ATXN1L – Ataxin-1-like in Homo sapiens [P0C7T5]

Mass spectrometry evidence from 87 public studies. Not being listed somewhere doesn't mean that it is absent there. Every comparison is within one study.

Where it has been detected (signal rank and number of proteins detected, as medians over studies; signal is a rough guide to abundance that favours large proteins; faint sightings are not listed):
* skin tumor [#2600 of 6500 (1 study)]
* A2780 cells [#3300 of 7300 (1 study)]
* kidney tubules [#3100 of 5000 (1 study)]
* A549 cells (Homo sapiens with Influenza A virus) [#4300 of 8800 (2 studies, 3200 to 5300)]
* A549 cells [#4200 of 8000 (6 studies, 3000 to 5700)]
* NCI-H1568 cells [#4000 of 7200 (1 study)]
* melanoma cells [#4100 of 7400 (1 study)]
* 22Rv1 cells [#4100 of 7300 (1 study)]
* HepG2 cells [#4200 of 7500 (2 studies, 3800 to 4500)]
* MD55A3 cells [#4300 of 7700 (1 study)]
* MIA PaCa-2 cells [#4300 of 7400 (2 studies, 3100 to 5400)]
* MM.1S cells [#4600 of 8300 (1 study)]
* MCF7 cells [#4700 of 8600 (3 studies, 4300 to 4800)]
* JJN-3 cells [#4800 of 8400 (1 study)]
* cancer cell lines [#4400 of 7300 (1 study)]
* HEK293 cells [#4900 of 8900 (2 studies)]
* U2OS cells [#4700 of 7800 (6 studies, 4500 to 5900)]
* SW620 cells [#4700 of 7900 (1 study)]
* Calu-3 cells (Homo sapiens with Severe acute respiratory syndrome coronavirus 2) [#4700 of 7400 (2 studies, 4500 to 4900)]
* Calu-3 cells [#4700 of 7400 (1 study)]
* SH-SY5Y cells [#5400 of 9400 (2 studies, 5300 to 5400)]
* Huh7 cells [#5600 of 9800 (3 studies, 350 to 6600)]
* OCI-Ly1 cells [#5000 of 7900 (1 study)]
* T-ALL cells [#4900 of 7500 (1 study)]
* BT-20 cells [#5200 of 8100 (1 study)]
* Jurkat cells [#5100 of 7700 (1 study)]
* hESC-derived organoids [#5000 of 7200 (1 study)]
* SW480 cells [#5400 of 8500 (2 studies, 5000 to 5900)]
* lung [#5800 of 9800 (2 studies, 5500 to 6200)]
* HEK293T cells [#5300 of 8000 (4 studies, 1700 to 6400)]
* iPSC-derived macrophages [#5700 of 9100 (1 study)]
* Caco-2 cells (Homo sapiens with Severe acute respiratory syndrome coronavirus 2) [#5100 of 7400 (1 study)]
* Caco-2 cells [#5100 of 7400 (1 study)]
* NCI-H929 cells [#5600 of 8500 (1 study)]
* Huh7 cells (Homo sapiens with Severe acute respiratory syndrome coronavirus 2) [#5300 of 7600 (1 study)]
* lentoid bodies [#5800 of 8700 (1 study)]
* MDA-MB-468 cells [#6600 of 11000 (1 study)]
* HEK293 Flp-In cells [#5900 of 8400 (1 study)]
* kidney tubular epithelial cells [#6400 of 9200 (1 study)]
* iPSC-derived cardiomyocytes [#7000 of 11000 (1 study)]
* Merkel cell carcinoma xenograft tumor (Homo sapiens with Mus musculus) [#7300 of 11000 (1 study)]
* SK-MEL-28 cells [#7400 of 11000 (1 study)]
* LS180 cells [#7400 of 11000 (1 study)]

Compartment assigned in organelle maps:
* nucleus [NCI-H1568 cells, NCI-H2009 cells]

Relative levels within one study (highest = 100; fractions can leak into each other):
* P12-ICHIKAWA cells 100, PF-382 cells 85, MOLT-14 cells 74, Jurkat cells 73, down to TANOUE cells 34
* MIA PaCa-2 cells 100, HPAC cells 16, AsPC-1 cells 13, SW1990 cells 11, down to PANC-1 cells 4

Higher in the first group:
* human DU145 prostate cancer cells; menadione vs untreated: 1.5× (n=4)
* embryoid bodies differentiated from human hi12 iPSCs vs human hi12 induced pluripotent stem cells; embryoid bodies vs iPSCs: 1.4× (n=3)
* H9 human embryonic stem cells differentiating into induced neurons by NGN2 induction; day 6 vs day 0 of neuronal differentiation: 1.3× (n=2)
* human H9 embryonic stem cell-derived induced neurons at day 12 of differentiation; FAM134C-GFP rescue vs double knockout without rescue: 1.3× (n=3)
* human induced pluripotent stem cells differentiated into keratinocytes in culture; passage 0 vs day 17 of differentiation: 1.8× (n=5)
* human Ff-I01 iPSCs differentiated into hepatocyte-like cells in 2D culture; day 7 of differentiation vs day 0 iPSCs: 1.7× (n=3)
* human Ff-I01 iPSCs differentiated into hepatocyte-like cells in 2D culture; day 9 of differentiation vs day 0 iPSCs: 2× (n=3)
* human Ff-I01 iPSCs differentiated into hepatocyte-like cells in 2D culture; day 11 of differentiation vs day 0 iPSCs: 1.8× (n=3)
* human Ff-I01 iPSCs differentiated into hepatocyte-like cells in 2D culture; day 13 of differentiation vs day 0 iPSCs: 1.7× (n=3)
* human KM-12 colorectal cancer cells; 100 nM CG-428 (2 h) vs DMSO: 1.6× (n=3)
* human SH-SY5Y neuroblastoma cells; differentiated vs undifferentiated, wild type: quantified only in Diff WT (n=3)

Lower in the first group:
* primary B cells isolated from human peripheral blood and cultured; EBV infection (4 days) vs uninfected: 1.8× (n=3)
* primary B cells isolated from human peripheral blood and cultured; EBV infection (7 days) vs uninfected: 2.2× (n=3)
* primary B cells isolated from human peripheral blood and cultured; EBV infection (14 days) vs uninfected: 1.8× (n=3)
* primary B cells isolated from human peripheral blood and cultured; EBV infection (28 days) vs uninfected: 1.8× (n=3)
* human HEK293T cells; miR-34a vs negative control siRNA: 1.3× (n=5)
* human HepG2 hepatoma cells; acetaminophen vs DMSO vehicle: 1.7× (n=3)
* human HepG2 hepatoma cells; diclofenac vs DMSO vehicle: 2.1× (n=3)
* human HMC3 microglial cells; Torin2 (24 h) vs DMSO: 2.1× (n=3)
* human KOLF2.1J iPSCs differentiated into neurons in culture; day 28 of neuronal differentiation vs undifferentiated iPSCs: 1.7× (n=5)
* human LNCaP cells; compound T (48 h) vs DMSO: 1.5× (n=3)
* human PC3 cells; compound T (48 h) vs DMSO: 1.6× (n=3)
* in vitro differentiated human SGBS adipocytes; 10 µM TBBPA vs DMSO (8 days): 2.2× (n=4)
* human SK-N-BE2 neuroblastoma cells expressing Cas9; MPP8 knockout vs non-targeting control: 1.5× (n=3)

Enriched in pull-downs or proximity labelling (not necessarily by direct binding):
* anti-HA pull-downs from human cultured cells arrested in mitosis with nocodazole and treated with BI-2536; PLK1-3HA pull-down vs control pull-down: quantified only in PLK1-3HA (n=6)
* BioID streptavidin pull-downs of BirA*-GR from human Flp-In T-REx 293 cells vs streptavidin pull-downs of BirA* control from human Flp-In T-REx 293 cells; BirA*-GR pull-down vs BirA* alone, both with dexamethasone: quantified only in GR Dex (n=2)
* APEX proximity-labelling streptavidin pull-downs from human HEK293 cells expressing mu-opioid receptor; EYA4-APEX vs cytosolic APEX: 9.5× (n=3)
* GlcNAz click-chemistry pull-downs from human HEK293T cells; GlcNAz labeling vs no GlcNAz: 9.8× (n=3)
* streptavidin pull-downs of biotinylated proteins from human HEK293T cells expressing BioID-Myc constructs; BioID-Myc-EYA4 pull-down vs BioID-Myc alone: 5× (n=4)
* anti-IgG, anti-CXXC1 and anti-SETD1 immunoprecipitations from human multiple myeloma cells; CXXC1 pull-down vs IgG control: quantified only in CXXC1 IP (n=4)
* streptavidin pull-downs from human U2OS cells expressing myc-BirA* constructs; myc-BirA*-TLE1 proximity labelling vs myc-BirA* alone: quantified only in TLE1 bait (n=2)
* streptavidin pull-downs from human U2OS cells expressing myc-BirA* constructs; myc-BirA*-TLE3 proximity labelling vs myc-BirA* alone: quantified only in TLE3 bait (n=2)

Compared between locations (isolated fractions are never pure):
* Homo sapiens CD4+ T cells; nucleus vs cytosol, resting cells: 3.5× higher (n=3)

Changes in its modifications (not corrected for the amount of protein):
* K624 acetylation (P0C7T5): human JJN3 multiple myeloma cells; KANSL2 knockout vs wild type: 1.9× lower (n=4)
* S206 phosphorylation (P0C7T5): human cardiac myocytes (HCM) in culture; 10% serum (10 min) vs untreated: 2.2× higher (n=4)
* S23 phosphorylation (P0C7T5): human DLD-1 cells; 10% serum (10 min) vs untreated: 12× higher (n=4)
* S284 phosphorylation (P0C7T5): human NCI-H358 lung cancer cells; MRTX1257 (24 h) vs DMSO: 1.4× lower (n=4)
* S284 phosphorylation (P0C7T5): human HaCaT cells; 10% serum (10 min) vs untreated: 4.3× higher (n=4)
* S284 and/or S289 phosphorylation (P0C7T5): human BL-2 Burkitt lymphoma cells; 30 min anti-IgM stimulation vs unstimulated, both with DMSO solvent: 1.9× higher (n=2)
* S31 phosphorylation (P0C7T5): human ML-1 cells; 10% serum (10 min) vs untreated: 78× higher (n=4)
* S366 phosphorylation (P0C7T5): human ML-1 cells; 10% serum (10 min) vs untreated: 5.9× higher (n=4)
* S55 phosphorylation (P0C7T5): human ML-1 cells; 10% serum (10 min) vs untreated: 5.2× higher (n=4)
* S615 phosphorylation (P0C7T5): human BL-2 Burkitt lymphoma cells; 30 min anti-IgM stimulation vs unstimulated, both with DMSO solvent: 6.8× higher (n=2)
* S615 phosphorylation (P0C7T5): human BT-474 cells; 10% serum (10 min) vs untreated: 10× higher (n=4)
* S615 phosphorylation (P0C7T5): human cardiac myocytes (HCM) in culture; 10% serum (10 min) vs untreated: 1.6× higher (n=4)
* S615 phosphorylation (P0C7T5): human DLD-1 cells; 10% serum (10 min) vs untreated: 5.3× higher (n=4)
* S615 phosphorylation (P0C7T5): human NCI-H358 lung cancer cells; MRTX1257 (24 h) vs DMSO: 2.5× lower (n=4)
* S615 phosphorylation (P0C7T5): human HaCaT cells; 10% serum (10 min) vs untreated: 35× higher (n=4)
* S615 phosphorylation (P0C7T5): human HepG2 cells; 10% serum (10 min) vs untreated: 4.9× higher (n=4)
* S615 phosphorylation (P0C7T5): human MIA PaCa-2 pancreatic cancer cells; MRTX1257 (24 h) vs DMSO: 1.9× lower (n=4)
* S615 phosphorylation (P0C7T5): human ML-1 cells; 10% serum (10 min) vs untreated: 1.9× higher (n=4)
* S615 phosphorylation (P0C7T5): human OVCAR-8 ovarian cancer cells; brigatinib (2.5 µM, 1 h) vs untreated: 6.7× lower (n=3)
* S615 phosphorylation (P0C7T5): human OVCAR-8 ovarian cancer cells; brigatinib (2.5 µM, 24 h) vs untreated: 11× lower (n=3)
* S615 phosphorylation (P0C7T5): human PANC-1 pancreatic carcinoma cells; vvDD-IL2 vaccinia virus infection vs mock: 2.2× higher (n=4)
* S615 phosphorylation (P0C7T5): human WM239a melanoma cells stably expressing BRAF V600E; trametinib (1 µM, 2 h) vs DMSO: 2.7× lower (n=4)
* S62 phosphorylation (P0C7T5): human BT-474 cells; 10% serum (10 min) vs untreated: 6.1× higher (n=4)
* S62 phosphorylation (P0C7T5): human DLD-1 cells; 10% serum (10 min) vs untreated: 3.9× higher (n=4)
* S62 phosphorylation (P0C7T5): human HaCaT cells; 10% serum (10 min) vs untreated: 16× higher (n=4)
* S62 phosphorylation (P0C7T5): human HepG2 cells; 10% serum (10 min) vs untreated: 3.5× higher (n=4)
* S62 phosphorylation (P0C7T5): human WM239a melanoma cells stably expressing BRAF V600E; trametinib (1 µM, 2 h) vs DMSO: 9.5× lower (n=4)
* T330 phosphorylation (P0C7T5): human BL-2 Burkitt lymphoma cells; 30 min anti-IgM stimulation vs unstimulated, both with DMSO solvent: 1.4× lower (n=2)
* T330 phosphorylation (P0C7T5): human OVCAR-8 ovarian cancer cells; brigatinib (2.5 µM, 24 h) vs untreated: 1.4× higher (n=3)
* T330 phosphorylation (P0C7T5): human pancreatic ductal adenocarcinoma cells; copanlisib plus subasumstat (24 h) vs vehicle control (24 h): 2× higher (n=3)
* T330 phosphorylation (P0C7T5): differentiated human SGBS adipocytes at day 12 vs human SGBS preadipocytes; differentiated adipocytes (solvent) vs preadipocytes: 2.8× higher (n=4)
* T330 phosphorylation (P0C7T5): human skin-derived mast cells cultured from skin; SCF (8 min) vs untreated: 2.4× lower (n=3)
* T330 phosphorylation (P0C7T5): human skin-derived mast cells cultured from foreskin tissue; SCF (8 min) vs untreated: 2.4× lower (n=3)
* T330 phosphorylation (P0C7T5): human WM239a melanoma cells stably expressing BRAF V600E; trametinib (1 µM, 2 h) vs DMSO: 2.7× higher (n=4)
* T456 phosphorylation (P0C7T5): human BT-474 cells; 10% serum (10 min) vs untreated: 1.7× lower (n=4)
* T456 phosphorylation (P0C7T5): human cardiac myocytes (HCM) in culture; 10% serum (10 min) vs untreated: 2.3× lower (n=4)